Title: Homo sapiens MKS1 (Tectonic-like complex member MKS1) [Q9NXB0]

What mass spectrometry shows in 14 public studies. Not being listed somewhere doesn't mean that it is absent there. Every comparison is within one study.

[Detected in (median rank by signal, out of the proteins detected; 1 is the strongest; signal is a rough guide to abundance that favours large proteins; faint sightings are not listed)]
• adrenal gland	no. 1400 of 6300 (1 study)
• cultured cancer cells	no. 3600 of 8300 (1 study)
• Flp-In 293 cells	no. 3500 of 7700 (1 study)
• HEK293 Flp-In cells	no. 3900 of 8400 (1 study)
• HEK293 cells	no. 4800 of 9500 (2 studies, 2700 to 6900)
• HAP1 cells	no. 4800 of 7600 (1 study)
• A549 cells (Homo sapiens with Influenza A virus)	no. 5300 of 8800 (2 studies, 4700 to 5800)
• HCT116 cells	no. 6100 of 11000 (1 study)
• Huh7 cells	no. 7500 of 11000 (1 study)

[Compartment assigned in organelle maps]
• cytosol, including cytoskeleton	HCC827 cells, U251 cells
• cytosol	HEK293 cells

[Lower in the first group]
• cultured human cells | covalent PIN1 inhibitor CL41 vs DMSO | 2.2x (n=2)
• cultured human cells | covalent PIN1 inhibitor CL71 vs DMSO | 1.5x (n=2)
• laser-microdissected epithelial cells from human fallopian tube lesions and high-grade serous carcinoma | STIL vs FOXJ1-negative epithelium | 2.2x (n=8)
• human HCT-116 colon cancer cells | CB039 (24 h) vs DMSO | quantified only in DMSO (n=4)
• human HCT-116 colon cancer cells | CB093 (24 h) vs DMSO | 3.7x (n=4)
• human PC3 cells | compound T (48 h) vs DMSO | 2.7x (n=3)

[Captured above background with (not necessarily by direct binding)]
• anti-Strep pull-downs from human HEK293 Flp-In T-REx cells inducibly expressing SH-tagged bait | SH-SZT2 pull-down (starved) vs SH-GFP pull-down | quantified only in SZT2 starved (n=6)

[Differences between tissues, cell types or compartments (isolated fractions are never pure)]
• laser-microdissected epithelial cells from human fallopian tube lesions and high-grade serous carcinoma | FOXJ1-positive vs FOXJ1-negative epithelium | 3.6x higher (n=25)